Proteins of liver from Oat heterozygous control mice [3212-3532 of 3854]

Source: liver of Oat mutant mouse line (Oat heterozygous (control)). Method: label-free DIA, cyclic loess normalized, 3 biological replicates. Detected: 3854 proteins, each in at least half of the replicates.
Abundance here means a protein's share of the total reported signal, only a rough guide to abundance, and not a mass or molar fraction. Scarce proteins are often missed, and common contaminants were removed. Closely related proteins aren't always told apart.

3212. Ubxn4 – UBX domain-containing protein 4: 2.6 ppm
3213. Dtd1 – D-aminoacyl-tRNA deacylase 1: 2.6 ppm
3214. Washc4 – WASH complex subunit 4: 2.6 ppm
3215. Mptx2 – Pentaxin: 2.6 ppm
3216. Wdr7 – WD repeat-containing protein 7: 2.5 ppm
3217. Wdr37 – WD repeat-containing protein 37: 2.5 ppm
3218. Tubg1 – Tubulin gamma-1 chain: 2.5 ppm
3219. Tnpo3 – Transportin-3: 2.5 ppm
3220. Ikbip – Inhibitor of nuclear factor kappa-B kinase-interacting protein: 2.5 ppm
3221. Rbbp5 – Retinoblastoma-binding protein 5: 2.5 ppm
3222. Os9 – Protein OS-9: 2.5 ppm
3223. Chd5 – Chromodomain-helicase-DNA-binding protein 5: 2.5 ppm
3224. Atp5f1e – ATP synthase F(1) complex subunit epsilon, mitochondrial: 2.5 ppm
3225. Ppox – Protoporphyrinogen oxidase: 2.5 ppm
3226. Smpd2 – Sphingomyelin phosphodiesterase 2: 2.5 ppm
3227. Cyfip2 – Cytoplasmic FMR1-interacting protein 2: 2.5 ppm
3228. Tgfbi – Transforming growth factor-beta-induced protein ig-h3: 2.5 ppm
3229. Akap9 – A-kinase anchor protein 9: 2.5 ppm
3230. Slc3a1 – Amino acid transporter heavy chain SLC3A1: 2.5 ppm
3231. Gbp2 – Guanylate-binding protein 2: 2.5 ppm
3232. Dpf3 – Zinc finger protein DPF3: 2.5 ppm
3233. Guca1a – Guanylyl cyclase-activating protein 1: 2.5 ppm
3234. Rabgap1 – Rab GTPase-activating protein 1: 2.5 ppm
3235. Smap1 – Stromal membrane-associated protein 1: 2.5 ppm
3236. Ppp6r1 – Serine/threonine-protein phosphatase 6 regulatory subunit 1: 2.5 ppm
3237. Dnajc7 – DnaJ homolog subfamily C member 7: 2.5 ppm
3238. Gatad2b – Transcriptional repressor p66-beta: 2.4 ppm
3239. Sh3glb2 – Endophilin-B2: 2.4 ppm
3240. Cherp – Calcium homeostasis endoplasmic reticulum protein: 2.4 ppm
3241. Muc2 – Mucin-2: 2.4 ppm
3242. Rnf14 – E3 ubiquitin-protein ligase RNF14: 2.4 ppm
3243. Sec16b – Protein transport protein Sec16B: 2.4 ppm
3244. Sec11c – Signal peptidase complex catalytic subunit SEC11C: 2.4 ppm
3245. Vps51 – Vacuolar protein sorting-associated protein 51 homolog: 2.4 ppm
3246. Nlgn2 – Neuroligin-2: 2.4 ppm
3247. Inpp5b – Type II inositol 1,4,5-trisphosphate 5-phosphatase: 2.4 ppm
3248. Trmt112 – Multifunctional methyltransferase subunit TRM112-like protein: 2.4 ppm
3249. Nup107 – Nuclear pore complex protein Nup107: 2.4 ppm
3250. Ifih1 – Interferon-induced helicase C domain-containing protein 1: 2.4 ppm
3251. Camkv – CaM kinase-like vesicle-associated protein: 2.4 ppm
3252. Elp1 – Elongator complex protein 1: 2.4 ppm
3253. Ppp1r9b – Neurabin-2: 2.4 ppm
3254. Glb1 – Beta-galactosidase: 2.4 ppm
3255. Snca – Alpha-synuclein: 2.4 ppm
3256. Zranb2 – Zinc finger Ran-binding domain-containing protein 2: 2.4 ppm
3257. Ubr3 – E3 ubiquitin-protein ligase UBR3: 2.4 ppm
3258. Fto – Alpha-ketoglutarate-dependent dioxygenase FTO: 2.4 ppm
3259. Xrcc5 – X-ray repair cross-complementing protein 5: 2.4 ppm
3260. Pdpk1 – 3-phosphoinositide-dependent protein kinase 1: 2.4 ppm
3261. Tubb2b – Tubulin beta-2B chain: 2.4 ppm
3262. Uprt – Uracil phosphoribosyltransferase homolog: 2.3 ppm
3263. Wbp2 – WW domain-binding protein 2: 2.3 ppm
3264. Slc24a1 – Sodium/potassium/calcium exchanger 1: 2.3 ppm
3265. Fabp3 – Fatty acid-binding protein, heart: 2.3 ppm
3266. Zg16 – Zymogen granule membrane protein 16: 2.3 ppm
3267. Gucy2c – Guanylyl cyclase C: 2.3 ppm
3268. Esrp2 – Epithelial splicing regulatory protein 2: 2.3 ppm
3269. C5 – Complement C5: 2.3 ppm
3270. Exoc4 – Exocyst complex component 4: 2.3 ppm
3271. Itga6 – Integrin alpha-6: 2.3 ppm
3272. Entpd1 – Ectonucleoside triphosphate diphosphohydrolase 1: 2.3 ppm
3273. Slc6a11 – Sodium- and chloride-dependent GABA transporter 3: 2.3 ppm
3274. Tmlhe – Trimethyllysine dioxygenase, mitochondrial: 2.3 ppm
3275. Kctd8 – BTB/POZ domain-containing protein KCTD8: 2.3 ppm
3276. Scyl2 – SCY1-like protein 2: 2.3 ppm
3277. Mlst8 – Target of rapamycin complex subunit LST8: 2.2 ppm
3278. Kras – GTPase KRas: 2.2 ppm
3279. Tbc1d8b – TBC1 domain family member 8B: 2.2 ppm
3280. Mrpl44 – Large ribosomal subunit protein mL44: 2.2 ppm
3281. Lpcat1 – Lysophosphatidylcholine acyltransferase 1: 2.2 ppm
3282. Rapgef4 – Rap guanine nucleotide exchange factor 4: 2.2 ppm
3283. Isyna1 – Inositol-3-phosphate synthase 1: 2.2 ppm
3284. Cdhr5 – Cadherin-related family member 5: 2.2 ppm
3285. Helz2 – 3'-5' exoribonuclease HELZ2: 2.2 ppm
3286. Igkv4-63 – Immunoglobulin kappa variable 4-63: 2.2 ppm
3287. Ppic – Peptidyl-prolyl cis-trans isomerase C: 2.2 ppm
3288. Ap1m2 – AP-1 complex subunit mu-2: 2.2 ppm
3289. Adap2 – Arf-GAP with dual PH domain-containing protein 2: 2.2 ppm
3290. Ces1b – Carboxylic ester hydrolase: 2.2 ppm
3291. Tgfb1i1 – Transforming growth factor beta-1-induced transcript 1 protein: 2.2 ppm
3292. Stag2 – Cohesin subunit SA-2: 2.2 ppm
3293. Khdrbs3 – KH domain-containing, RNA-binding, signal transduction-associated protein 3: 2.2 ppm
3294. Ric8a – Chaperone Ric-8A: 2.2 ppm
3295. Plvap – Plasmalemma vesicle-associated protein: 2.2 ppm
3296. Pex26 – Peroxisome assembly protein 26: 2.2 ppm
3297. Eml1 – Echinoderm microtubule-associated protein-like 1: 2.2 ppm
3298. Pakap – PALM2-AKAP2 fusion protein: 2.2 ppm
3299. Impact – Protein IMPACT: 2.2 ppm
3300. Fam210b – Protein FAM210B, mitochondrial: 2.2 ppm
3301. Emd – Emerin: 2.1 ppm
3302. Elmod2 – ELMO domain-containing protein 2: 2.1 ppm
3303. Tmod3 – Tropomodulin-3: 2.1 ppm
3304. Lars2 – Probable leucine--tRNA ligase, mitochondrial: 2.1 ppm
3305. Morf4l1 – Mortality factor 4-like protein 1: 2.1 ppm
3306. Uchl1 – Ubiquitin carboxyl-terminal hydrolase isozyme L1: 2.1 ppm
3307. Sncb – Beta-synuclein: 2.1 ppm
3308. Tmx2 – Thioredoxin-related transmembrane protein 2: 2.1 ppm
3309. Igkv6-13 – Immunoglobulin kappa variable 6-13: 2.1 ppm
3310. Kifbp – KIF-binding protein: 2.1 ppm
3311. RtcA – RNA 3'-terminal phosphate cyclase: 2.1 ppm
3312. Stim2 – Stromal interaction molecule 2: 2.1 ppm
3313. Slc8b1 – Mitochondrial sodium/calcium exchanger protein: 2.1 ppm
3314. Dclk1 – Serine/threonine-protein kinase DCLK1: 2.1 ppm
3315. Pxn – Paxillin: 2.1 ppm
3316. Ppp1cc – Serine/threonine-protein phosphatase PP1-gamma catalytic subunit: 2.1 ppm
3317. Cyp4f13 – Cytochrome P450 CYP4F13: 2.1 ppm
3318. Mrpl47 – Large ribosomal subunit protein uL29m: 2.1 ppm
3319. Fitm2 – Acyl-coenzyme A diphosphatase FITM2: 2.1 ppm
3320. Klc1 – Kinesin light chain 1: 2.1 ppm
3321. Stx4 – Syntaxin-4: 2.1 ppm
3322. Ube2o – (E3-independent) E2 ubiquitin-conjugating enzyme UBE2O: 2.1 ppm
3323. B4galnt2 – Beta-1,4 N-acetylgalactosaminyltransferase 2: 2.1 ppm
3324. Akr1c18 – Aldo-keto reductase family 1 member C18: 2.1 ppm
3325. Atxn10 – Ataxin-10: 2.1 ppm
3326. Virma – Protein virilizer homolog: 2.1 ppm
3327. Bag5 – BAG family molecular chaperone regulator 5: 2 ppm
3328. Relch – RAB11-binding protein RELCH: 2 ppm
3329. Zfyve1 – Zinc finger FYVE domain-containing protein 1: 2 ppm
3330. Snrpa – U1 small nuclear ribonucleoprotein A: 2 ppm
3331. Efnb1 – Ephrin-B1: 2 ppm
3332. Pon2 – Serum paraoxonase/arylesterase 2: 2 ppm
3333. Igsf8 – Immunoglobulin superfamily member 8: 2 ppm
3334. Slc44a2 – Choline transporter-like protein 2: 2 ppm
3335. Pcnp – PEST proteolytic signal-containing nuclear protein: 2 ppm
3336. Vps4b – Vacuolar protein sorting-associated protein 4B: 2 ppm
3337. Eif2b1 – Translation initiation factor eIF2B subunit alpha: 2 ppm
3338. Agap3 – Arf-GAP with GTPase, ANK repeat and PH domain-containing protein 3: 2 ppm
3339. Gmpr – GMP reductase 1: 2 ppm
3340. Akt1 – RAC-alpha serine/threonine-protein kinase: 2 ppm
3341. Igkv6-23 – Immunoglobulin kappa variable 6-23: 1.9 ppm
3342. Cert1 – Ceramide transfer protein: 1.9 ppm
3343. Slc26a6 – Solute carrier family 26 member 6: 1.9 ppm
3344. Hck – Tyrosine-protein kinase HCK: 1.9 ppm
3345. Ogn – Mimecan: 1.9 ppm
3346. Kif3b – Kinesin-like protein KIF3B: 1.9 ppm
3347. Mapt – Microtubule-associated protein tau: 1.9 ppm
3348. Vps37b – Vacuolar protein sorting-associated protein 37B: 1.9 ppm
3349. Tbc1d17 – TBC1 domain family member 17: 1.9 ppm
3350. Uba3 – NEDD8-activating enzyme E1 catalytic subunit: 1.9 ppm
3351. Srpk2 – SRSF protein kinase 2: 1.9 ppm
3352. Selenof – Selenoprotein F: 1.9 ppm
3353. Dsp – Desmoplakin: 1.9 ppm
3354. Cpn2 – Carboxypeptidase N subunit 2: 1.9 ppm
3355. Ablim1 – Actin-binding LIM protein 1: 1.9 ppm
3356. Rbm26 – RNA-binding protein 26: 1.9 ppm
3357. Commd2 – COMM domain-containing protein 2: 1.9 ppm
3358. Sntb2 – Beta-2-syntrophin: 1.9 ppm
3359. Tbc1d9b – TBC1 domain family member 9B: 1.9 ppm
3360. Clcc1 – Chloride channel CLIC-like protein 1: 1.9 ppm
3361. Ubqln2 – Ubiquilin-2: 1.8 ppm
3362. Usp8 – Ubiquitin carboxyl-terminal hydrolase 8: 1.8 ppm
3363. Elmo3 – Engulfment and cell motility protein 3: 1.8 ppm
3364. Clic5 – Chloride intracellular channel protein 5: 1.8 ppm
3365. Atrx – Transcriptional regulator ATRX: 1.8 ppm
3366. Ublcp1 – Ubiquitin-like domain-containing CTD phosphatase 1: 1.8 ppm
3367. Dctn4 – Dynactin subunit 4: 1.8 ppm
3368. Pck2 – Phosphoenolpyruvate carboxykinase [GTP], mitochondrial: 1.8 ppm
3369. Cyp20a1 – Cytochrome P450 20A1: 1.8 ppm
3370. Iqsec3 – IQ motif and SEC7 domain-containing protein 3: 1.8 ppm
3371. Dis3 – Exosome complex exonuclease RRP44: 1.8 ppm
3372. Sult1c2 – Sulfotransferase 1C2: 1.8 ppm
3373. Gngt1 – Guanine nucleotide-binding protein G(T) subunit gamma-T1: 1.8 ppm
3374. Birc6 – Dual E2 ubiquitin-conjugating enzyme/E3 ubiquitin-protein ligase BIRC6: 1.8 ppm
3375. Fn3k – Fructosamine-3-kinase: 1.8 ppm
3376. Tm9sf2 – Transmembrane 9 superfamily member 2: 1.8 ppm
3377. Slc25a35 – Solute carrier family 25 member 35: 1.8 ppm
3378. Slc12a4 – Solute carrier family 12 member 4: 1.8 ppm
3379. Dido1 – Death-inducer obliterator 1: 1.8 ppm
3380. Col1a2 – Collagen alpha-2(I) chain: 1.8 ppm
3381. Poc5 – Centrosomal protein POC5: 1.8 ppm
3382. Mcm7 – DNA replication licensing factor MCM7: 1.8 ppm
3383. Klhl41 – Kelch-like protein 41: 1.8 ppm
3384. Slc6a6 – Sodium- and chloride-dependent taurine transporter: 1.8 ppm
3385. Sar1a – Small COPII coat GTPase SAR1A: 1.8 ppm
3386. Thoc1 – THO complex subunit 1: 1.8 ppm
3387. Pex3 – Peroxisomal biogenesis factor 3: 1.7 ppm
3388. Atp6v1b1 – V-type proton ATPase subunit B, kidney isoform: 1.7 ppm
3389. Rps6ka1 – Ribosomal protein S6 kinase alpha-1: 1.7 ppm
3390. Gbp7 – Guanylate-binding protein 7: 1.7 ppm
3391. Q9CYI0 – Protein Njmu-R1: 1.7 ppm
3392. Irf3 – Interferon regulatory factor 3: 1.7 ppm
3393. Dpp9 – Dipeptidyl peptidase 9: 1.7 ppm
3394. Naa25 – N-alpha-acetyltransferase 25, NatB auxiliary subunit: 1.7 ppm
3395. Txndc12 – Thioredoxin domain-containing protein 12: 1.7 ppm
3396. Camk2g – Calcium/calmodulin-dependent protein kinase type II subunit gamma: 1.7 ppm
3397. Rab27a – Ras-related protein Rab-27A: 1.7 ppm
3398. Ranbp10 – Ran-binding protein 10: 1.7 ppm
3399. Micu1 – Calcium uptake protein 1, mitochondrial: 1.7 ppm
3400. Gnat2 – Guanine nucleotide-binding protein G(t) subunit alpha-2: 1.7 ppm
3401. Snw1 – SNW domain-containing protein 1: 1.7 ppm
3402. Dr1 – Protein Dr1: 1.7 ppm
3403. Fam98c – Family with sequence similarity 98, member C: 1.7 ppm
3404. Lztfl1 – Leucine zipper transcription factor-like protein 1: 1.7 ppm
3405. Ctrb1 – Chymotrypsinogen B: 1.7 ppm
3406. Lrrc1 – Leucine-rich repeat-containing protein 1: 1.7 ppm
3407. Lrrc40 – Leucine-rich repeat-containing protein 40: 1.7 ppm
3408. Slc4a4 – Electrogenic sodium bicarbonate cotransporter 1: 1.7 ppm
3409. Fas – Tumor necrosis factor receptor superfamily member 6: 1.7 ppm
3410. Oasl1 – 2'-5'-oligoadenylate synthase-like protein 1: 1.6 ppm
3411. Dnajc2 – DnaJ homolog subfamily C member 2: 1.6 ppm
3412. Stk39 – STE20/SPS1-related proline-alanine-rich protein kinase: 1.6 ppm
3413. Myoz1 – Myozenin-1: 1.6 ppm
3414. Rfk – Riboflavin kinase: 1.6 ppm
3415. Dhx29 – ATP-dependent RNA helicase DHX29: 1.6 ppm
3416. Pank1 – Pantothenate kinase 1: 1.6 ppm
3417. Znf638 – Zinc finger protein 638: 1.6 ppm
3418. Nipsnap2 – Protein NipSnap homolog 2: 1.6 ppm
3419. Mb – Myoglobin: 1.6 ppm
3420. Ece1 – Endothelin-converting enzyme 1: 1.6 ppm
3421. Btf3 – Transcription factor BTF3: 1.6 ppm
3422. Alpi – Alkaline phosphatase: 1.6 ppm
3423. Ints4 – Integrator complex subunit 4: 1.6 ppm
3424. Calb1 – Calbindin: 1.6 ppm
3425. Diras2 – GTP-binding protein Di-Ras2: 1.6 ppm
3426. Acss1 – Acetyl-coenzyme A synthetase 2-like, mitochondrial: 1.6 ppm
3427. Kdelr2 – ER lumen protein-retaining receptor 2: 1.6 ppm
3428. Cyp2b19 – Cytochrome P450 2B19: 1.6 ppm
3429. Ube2h – Ubiquitin-conjugating enzyme E2 H: 1.6 ppm
3430. Vipas39 – Spermatogenesis-defective protein 39 homolog: 1.5 ppm
3431. Nisch – Nischarin: 1.5 ppm
3432. Bcl2l1 – Bcl-2-like protein 1: 1.5 ppm
3433. Rraga – Ras-related GTP-binding protein A: 1.5 ppm
3434. Slc17a7 – Vesicular glutamate transporter 1: 1.5 ppm
3435. Fbxo6 – F-box only protein 6: 1.5 ppm
3436. Fmod – Fibromodulin: 1.5 ppm
3437. Thoc2 – THO complex subunit 2: 1.5 ppm
3438. Taf6 – Transcription initiation factor TFIID subunit 6: 1.5 ppm
3439. Rwdd1 – RWD domain-containing protein 1: 1.5 ppm
3440. Cpne9 – Copine-9: 1.5 ppm
3441. Agpat1 – 1-acyl-sn-glycerol-3-phosphate acyltransferase alpha: 1.5 ppm
3442. Taco1 – Translational activator of cytochrome c oxidase 1: 1.5 ppm
3443. Map3k14 – Mitogen-activated protein kinase kinase kinase 14: 1.5 ppm
3444. Nelfa – Negative elongation factor A: 1.5 ppm
3445. Grk2 – Beta-adrenergic receptor kinase 1: 1.5 ppm
3446. Prps1 – Ribose-phosphate pyrophosphokinase 1: 1.5 ppm
3447. Pfdn1 – Prefoldin subunit 1: 1.5 ppm
3448. Ighv5-17 – Immunoglobulin heavy variable 5-17: 1.5 ppm
3449. Slc12a2 – Solute carrier family 12 member 2: 1.4 ppm
3450. Slc7a5 – Large neutral amino acids transporter small subunit 1: 1.4 ppm
3451. Rdh14 – Retinol dehydrogenase 14: 1.4 ppm
3452. Cyp46a1 – Cholesterol 24-hydroxylase: 1.4 ppm
3453. Yes1 – Tyrosine-protein kinase Yes: 1.4 ppm
3454. Clip2 – CAP-Gly domain-containing linker protein 2: 1.4 ppm
3455. Ate1 – Arginyl-tRNA--protein transferase 1: 1.4 ppm
3456. Itga3 – Integrin alpha-3: 1.4 ppm
3457. Ppm1e – Protein phosphatase 1E: 1.4 ppm
3458. Insr – Insulin receptor: 1.4 ppm
3459. Ppp2r5c – Serine/threonine-protein phosphatase 2A 56 kDa regulatory subunit gamma isoform: 1.4 ppm
3460. Atg9a – Autophagy-related protein 9A: 1.4 ppm
3461. Optn – Optineurin: 1.4 ppm
3462. Baiap2l2 – BAR/IMD domain-containing adapter protein 2-like 2: 1.4 ppm
3463. Ccdc90b – Coiled-coil domain-containing protein 90B, mitochondrial: 1.4 ppm
3464. Exoc3 – Exocyst complex component 3: 1.4 ppm
3465. Sec16a – Protein transport protein Sec16A: 1.4 ppm
3466. Aamp – Angio-associated migratory protein: 1.4 ppm
3467. Pawr – PRKC apoptosis WT1 regulator protein: 1.4 ppm
3468. Poglut3 – Protein O-glucosyltransferase 3: 1.4 ppm
3469. Coq7 – NADPH-dependent 3-demethoxyubiquinone 3-hydroxylase, mitochondrial: 1.4 ppm
3470. Ston1 – Stonin-1: 1.4 ppm
3471. Tuba1c – Tubulin alpha-1C chain: 1.4 ppm
3472. Glg1 – Golgi apparatus protein 1: 1.3 ppm
3473. Fen1 – Flap endonuclease 1: 1.3 ppm
3474. Abca9 – ATP-binding cassette sub-family A member 9: 1.3 ppm
3475. Ppp1r11 – E3 ubiquitin-protein ligase PPP1R11: 1.3 ppm
3476. Gap43 – Neuromodulin: 1.3 ppm
3477. Cela1 – Chymotrypsin-like elastase family member 1: 1.3 ppm
3478. Plrg1 – Pleiotropic regulator 1: 1.3 ppm
3479. Nt5c3a – Cytosolic 5'-nucleotidase 3A: 1.3 ppm
3480. Rtn2 – Reticulon-2: 1.3 ppm
3481. Tecpr1 – Tectonin beta-propeller repeat-containing protein 1: 1.3 ppm
3482. Ints3 – Integrator complex subunit 3: 1.3 ppm
3483. Selenos – Selenoprotein S: 1.3 ppm
3484. Srpk1 – SRSF protein kinase 1: 1.3 ppm
3485. Hnrnph2 – Heterogeneous nuclear ribonucleoprotein H2: 1.3 ppm
3486. Tbc1d24 – TBC1 domain family member 24: 1.3 ppm
3487. Epm2aip1 – EPM2A-interacting protein 1: 1.3 ppm
3488. Dnajb2 – DnaJ homolog subfamily B member 2: 1.3 ppm
3489. Exosc7 – Exosome complex exonuclease RRP42: 1.3 ppm
3490. Hpca – Neuron-specific calcium-binding protein hippocalcin: 1.3 ppm
3491. Hmga1 – High mobility group protein HMG-I/HMG-Y: 1.3 ppm
3492. Atp1a4 – Sodium/potassium-transporting ATPase subunit alpha-4: 1.3 ppm
3493. Ggt7 – Glutathione hydrolase 7: 1.3 ppm
3494. Ly75 – Lymphocyte antigen 75: 1.3 ppm
3495. Nudt16 – U8 snoRNA-decapping enzyme: 1.3 ppm
3496. Pde2a – cGMP-dependent 3',5'-cyclic phosphodiesterase: 1.3 ppm
3497. Znfx1 – NFX1-type zinc finger-containing protein 1: 1.2 ppm
3498. Amy1 – Alpha-amylase 1: 1.2 ppm
3499. Ggt5 – Glutathione hydrolase 5 proenzyme: 1.2 ppm
3500. Lrit1 – Leucine-rich repeat, immunoglobulin-like domain and transmembrane domain-containing protein 1: 1.2 ppm
3501. Atad1 – Outer mitochondrial transmembrane helix translocase: 1.2 ppm
3502. Esrrb – Steroid hormone receptor ERR2: 1.2 ppm
3503. H2ax – Histone H2AX: 1.2 ppm
3504. Tbcd – Tubulin-specific chaperone D: 1.2 ppm
3505. Rph3a – Rabphilin-3A: 1.2 ppm
3506. Nup160 – Nuclear pore complex protein Nup160: 1.2 ppm
3507. Golph3 – Golgi phosphoprotein 3: 1.2 ppm
3508. Psen2 – Presenilin-2: 1.2 ppm
3509. Ube2e3 – Ubiquitin-conjugating enzyme E2 E3: 1.2 ppm
3510. Bhmt2 – S-methylmethionine--homocysteine S-methyltransferase BHMT2: 1.2 ppm
3511. Cela2a – Chymotrypsin-like elastase family member 2A: 1.2 ppm
3512. Nt5e – 5'-nucleotidase: 1.2 ppm
3513. Mtif2 – Translation initiation factor IF-2, mitochondrial: 1.2 ppm
3514. Klc2 – Kinesin light chain 2: 1.2 ppm
3515. Tagln3 – Transgelin-3: 1.2 ppm
3516. Retreg2 – Reticulophagy regulator 2: 1.2 ppm
3517. Aip – AH receptor-interacting protein: 1.2 ppm
3518. Nudt3 – Diphosphoinositol polyphosphate phosphohydrolase 1: 1.2 ppm
3519. Srgap3 – SLIT-ROBO Rho GTPase-activating protein 3: 1.2 ppm
3520. Akr1c12 – Aldo-keto reductase a: 1.2 ppm
3521. Slc16a3 – Monocarboxylate transporter 4: 1.2 ppm
3522. Arfgap3 – ADP-ribosylation factor GTPase-activating protein 3: 1.2 ppm
3523. Tmem38a – Trimeric intracellular cation channel type A: 1.2 ppm
3524. Cav1 – Caveolin-1: 1.2 ppm
3525. Cradd – Death domain-containing protein CRADD: 1.2 ppm
3526. H2ac1 – Histone H2A: 1.1 ppm
3527. Srsf4 – Serine/arginine-rich splicing factor 4: 1.1 ppm
3528. Enpp3 – Ectonucleotide pyrophosphatase/phosphodiesterase family member 3: 1.1 ppm
3529. Celf1 – CUGBP Elav-like family member 1: 1.1 ppm
3530. Ubxn6 – UBX domain-containing protein 6: 1.1 ppm
3531. Sin3a – Paired amphipathic helix protein Sin3a: 1.1 ppm
3532. Gtf3c3 – General transcription factor IIIC, polypeptide 3: 1.1 ppm